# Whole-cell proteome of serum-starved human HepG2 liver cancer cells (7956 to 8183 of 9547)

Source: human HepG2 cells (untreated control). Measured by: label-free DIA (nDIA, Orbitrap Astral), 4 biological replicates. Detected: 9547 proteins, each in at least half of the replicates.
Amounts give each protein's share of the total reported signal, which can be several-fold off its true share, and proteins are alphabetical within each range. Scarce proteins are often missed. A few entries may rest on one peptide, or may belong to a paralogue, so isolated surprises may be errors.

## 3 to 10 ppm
Gene name,Name
ABCG2,Broad substrate specificity ATP-binding cassette transporter ABCG2
ADAT2,tRNA-specific adenosine deaminase 2
ADGRG1,Adhesion G-protein coupled receptor G1
ADSS1,Adenylosuccinate synthetase isozyme 1
AKAP7,A-kinase anchor protein 7 isoform gamma
ALDH3B2,Aldehyde dehydrogenase family 3 member B2
ALKBH3,Alpha-ketoglutarate-dependent dioxygenase alkB homolog 3
ANKEF1,Ankyrin repeat and EF-hand domain-containing protein 1
ANKRD20A12P,Putative ankyrin repeat domain-containing protein 20A12 pseudogene
ANXA9,Annexin A9
AP1AR,AP-1 complex-associated regulatory protein
AP5M1,AP-5 complex subunit mu-1
APBB2,Amyloid beta precursor protein binding family B member 2
AQP11,Aquaporin-11
ARHGAP19,Rho GTPase-activating protein 19
ARHGAP39,Rho GTPase-activating protein 39
ARSD,Arylsulfatase D
ASNSD1,Asparagine synthetase domain-containing protein 1
ASTE1,Single-strand DNA endonuclease ASTE1
ATF6,Cyclic AMP-dependent transcription factor ATF-6 alpha
ATP8B2,Phospholipid-transporting ATPase ID
ATRIP,ATR-interacting protein
BBS9,Protein PTHB1
BCORL1,BCL-6 corepressor-like protein 1
BHMT,Betaine--homocysteine S-methyltransferase 1
BNIP2,BCL2/adenovirus E1B 19 kDa protein-interacting protein 2
C3orf33,Protein C3orf33
C6orf89,Bombesin receptor-activated protein C6orf89
CAMK2N2,Calcium/calmodulin-dependent protein kinase II inhibitor 2
CASP9,Caspase-9
CCP110,Centriolar coiled-coil protein of 110 kDa
CDCA3,Cell division cycle-associated protein 3
CDK18,Cyclin-dependent kinase 18
CLDN14,Claudin-14
CLK2,Dual specificity protein kinase CLK2
CNIH1,Protein cornichon homolog 1
COL4A6,Collagen alpha-6(IV) chain
COQ2,"4-hydroxybenzoate polyprenyltransferase, mitochondrial"
CPEB4,Cytoplasmic polyadenylation element-binding protein 4
CPLANE1,Ciliogenesis and planar polarity effector 1
CPN1,Carboxypeptidase N catalytic chain
CRIM1,Cysteine-rich motor neuron 1 protein
CUL9,Cullin-9
CXCL16,C-X-C motif chemokine 16
DCAF10,DDB1- and CUL4-associated factor 10
DDR1,Epithelial discoidin domain-containing receptor 1
DEPTOR,DEP domain-containing mTOR-interacting protein
DNAJC30,"DnaJ homolog subfamily C member 30, mitochondrial"
DUSP6,Dual specificity protein phosphatase 6
EIF5A2,Eukaryotic translation initiation factor 5A-2
EME1,Structure-specific endonuclease subunit EME1
EPC1,Enhancer of polycomb homolog 1
EPOP,Elongin BC and Polycomb repressive complex 2-associated protein
ERCC8,DNA excision repair protein ERCC-8
ETV4,ETS translocation variant 4
EXT1,Exostosin-1
F13A1,Coagulation factor XIII A chain
FAM174A,Membrane protein FAM174A
FAM185A,Protein FAM185A
FAM20C,Extracellular serine/threonine protein kinase FAM20C
FAT3,Protocadherin Fat 3
FBRSL1,Fibrosin-1-like protein
FBXL3,F-box/LRR-repeat protein 3
FGFR1,Fibroblast growth factor receptor 1
FUT11,GDP-fucose protein O-fucosyltransferase 4
GARRE1,Granule associated Rac and RHOG effector protein 1
GLS2,"Glutaminase liver isoform, mitochondrial"
GMFG,Glia maturation factor gamma
GNPTAB,N-acetylglucosamine-1-phosphotransferase subunits alpha/beta
GPCPD1,Glycerophosphocholine phosphodiesterase GPCPD1
GPN2,GPN-loop GTPase 2
GTSE1,G2 and S phase-expressed protein 1
HEPACAM,Hepatic and glial cell adhesion molecule
HERC3,Probable E3 ubiquitin-protein ligase HERC3
HERPUD2,Homocysteine-responsive endoplasmic reticulum-resident ubiquitin-like domain member 2 protein
HEXIM2,Protein HEXIM2
HIVEP2,Transcription factor HIVEP2
HMBOX1,Homeobox-containing protein 1
HS6ST1,Heparan-sulfate 6-O-sulfotransferase 1
HYCC2,Hyccin 2
IFT122,Intraflagellar transport protein 122 homolog
IFT56,Intraflagellar transport protein 56
IPMK,Inositol polyphosphate multikinase
JAK3,Tyrosine-protein kinase JAK3
KBTBD8,Kelch repeat and BTB domain-containing protein 8
KCTD20,BTB/POZ domain-containing protein KCTD20
KCTD9,BTB/POZ domain-containing protein KCTD9
KDM6B,Lysine-specific demethylase 6B
KIAA1958,Uncharacterized protein KIAA1958
KLF13,Krueppel-like factor 13
KLHL18,Kelch-like protein 18
KLHL25,Kelch-like protein 25
KLHL42,Kelch-like protein 42
KRIT1,Krev interaction trapped protein 1
KRT10,"Keratin, type I cytoskeletal 10"
KRT23,"Keratin, type I cytoskeletal 23"
LNX2,Ligand of Numb protein X 2
LRP6,Low-density lipoprotein receptor-related protein 6
LRRC28,Leucine-rich repeat-containing protein 28
LRRC3,Leucine-rich repeat-containing protein 3
LSM10,U7 snRNA-associated Sm-like protein LSm10
LYSET,Lysosomal enzyme trafficking factor
MAF1,Repressor of RNA polymerase III transcription MAF1 homolog
MAST3,Microtubule-associated serine/threonine-protein kinase 3
MBL2,Mannose-binding protein C
MDM2,E3 ubiquitin-protein ligase Mdm2
MED7,Mediator of RNA polymerase II transcription subunit 7
MFAP3,Microfibril-associated glycoprotein 3
MFHAS1,Malignant fibrous histiocytoma-amplified sequence 1
MICU3,"Calcium uptake protein 3, mitochondrial"
MIS18BP1,Mis18-binding protein 1
MLLT6,Protein AF-17
MPLKIP,M-phase-specific PLK1-interacting protein
MROH2B,Maestro heat-like repeat-containing protein family member 2B
MST1,Hepatocyte growth factor-like protein
MTRF1L,"Peptide chain release factor 1-like, mitochondrial"
MYO7A,Unconventional myosin-VIIa
NAP1L5,Nucleosome assembly protein 1-like 5
NCKAP5L,Nck-associated protein 5-like
NEK6,Serine/threonine-protein kinase Nek6
NFKBID,NF-kappa-B inhibitor delta
NKX3-1,Homeobox protein Nkx-3.1
NMB,Neuromedin-B
NMRK1,Nicotinamide riboside kinase 1
NR1H2,Oxysterols receptor LXR-beta
OGN,Mimecan
ORMDL3,ORM1-like protein 3
PALM3,Paralemmin-3
PAQR9,Membrane progestin receptor epsilon
PEX10,Peroxisome biogenesis factor 10
PEX26,Peroxisome assembly protein 26
PHETA1,Sesquipedalian-1
PICK1,PRKCA-binding protein
PIGN,GPI ethanolamine phosphate transferase 1
PIGQ,Phosphatidylinositol N-acetylglucosaminyltransferase subunit Q
PJA2,E3 ubiquitin-protein ligase Praja-2
PKD2,Polycystin-2
PLEK,Pleckstrin
PLEKHA3,Pleckstrin homology domain-containing family A member 3
PLEKHG3,Pleckstrin homology domain-containing family G member 3
PLEKHJ1,Pleckstrin homology domain-containing family J member 1
PLEKHM1,Pleckstrin homology domain-containing family M member 1
PMS2P11,Putative postmeiotic segregation increased 2-like protein 11
PNMA1,Paraneoplastic antigen Ma1
POLR1H,DNA-directed RNA polymerase I subunit RPA12
POLR3GL,DNA-directed RNA polymerase III subunit RPC7-like
PORCN,Protein-serine O-palmitoleoyltransferase porcupine
PPP2R3C,Serine/threonine-protein phosphatase 2A regulatory subunit B'' subunit gamma
PPP4R4,Serine/threonine-protein phosphatase 4 regulatory subunit 4
PRDM11,PR domain-containing protein 11
PUSL1,tRNA pseudouridine synthase-like 1
QSER1,Glutamine and serine-rich protein 1
RAB11FIP2,Rab11 family-interacting protein 2
RAB3A,Ras-related protein Rab-3A
RAPGEF5,Rap guanine nucleotide exchange factor 5
RBL1,Retinoblastoma-like protein 1
RCAN1,Calcipressin-1
RGS19,Regulator of G-protein signaling 19
RHOU,Rho-related GTP-binding protein RhoU
RILPL2,RILP-like protein 2
RIN3,Ras and Rab interactor 3
RMI1,RecQ-mediated genome instability protein 1
RNASE4,Ribonuclease 4
RNF10,E3 ubiquitin-protein ligase RNF10
RPAIN,RPA-interacting protein
RYBP,RING1 and YY1-binding protein
SALL2,Sal-like protein 2
SDK1,Protein sidekick-1
SELENOK,Selenoprotein K
SENP7,Sentrin-specific protease 7
SETD5,Histone-lysine N-methyltransferase SETD5
SIAH2,E3 ubiquitin-protein ligase SIAH2
SIK1B,Putative serine/threonine-protein kinase SIK1B
SIRT7,NAD-dependent protein deacetylase sirtuin-7
SLC16A7,Monocarboxylate transporter 2
SLC22A9,Organic anion transporter 7
SLC35A5,UDP-sugar transporter protein SLC35A5
SLC39A1,Zinc transporter ZIP1
SLC9A8,Sodium/hydrogen exchanger 8
SLC9B2,Sodium/hydrogen exchanger 9B2
SLCO4A1,Solute carrier organic anion transporter family member 4A1
SMIM8,Small integral membrane protein 8
SNAPC4,snRNA-activating protein complex subunit 4
SNRPB,Small nuclear ribonucleoprotein-associated proteins B and B'
SNX13,Sorting nexin-13
SNX21,Sorting nexin-21
SPATA18,Mitochondria-eating protein
SPIRE1,Protein spire homolog 1
SSC4D,Scavenger receptor cysteine-rich domain-containing group B protein
ST6GALNAC4,"Alpha-N-acetyl-neuraminyl-2,3-beta-galactosyl-1,3-N-acetyl-galactosaminide alpha-2,6-sialyltransferase"
STX2,Syntaxin-2
STYX,Serine/threonine/tyrosine-interacting protein
SULT1C2,Sulfotransferase 1C2
SV2A,Synaptic vesicle glycoprotein 2A
SYT7,Synaptotagmin-7
TADA2B,Transcriptional adapter 2-beta
TATDN3,Deoxyribonuclease TATDN3
TBXAS1,Thromboxane-A synthase
TDG,G/T mismatch-specific thymine DNA glycosylase
THAP9,DNA transposase THAP9
TINF2,TERF1-interacting nuclear factor 2
TMEM102,Transmembrane protein 102
TMEM120B,Transmembrane protein 120B
TMEM161A,Transmembrane protein 161A
TMEM208,Transmembrane protein 208
TMEM219,Insulin-like growth factor-binding protein 3 receptor
TNFAIP3,Tumor necrosis factor alpha-induced protein 3
TNKS,Poly [ADP-ribose] polymerase tankyrase-1
TRAF7,E3 ubiquitin-protein ligase TRAF7
TRIM14,Tripartite motif-containing protein 14
TSPYL2,Testis-specific Y-encoded-like protein 2
TTLL4,Tubulin monoglutamylase TTLL4
TYSND1,Peroxisomal leader peptide-processing protease
UBXN2A,UBX domain-containing protein 2A
VWCE,von Willebrand factor C and EGF domain-containing protein
WDR25,WD repeat-containing protein 25
YIPF2,Protein YIPF2
ZBED6,Zinc finger BED domain-containing protein 6
ZBTB21,Zinc finger and BTB domain-containing protein 21
ZNF121,Zinc finger protein 121
ZNF277,Zinc finger protein 277
ZNF670,Zinc finger protein 670
ZNF689,Zinc finger protein 689
ZNF77,Zinc finger protein 77
ZNF783,Zinc finger protein 783
ZNF791,Zinc finger protein 791
ZNG1C/ZNG1E,Zinc-regulated GTPase metalloprotein activator 1C
ZZZ3,ZZ-type zinc finger-containing protein 3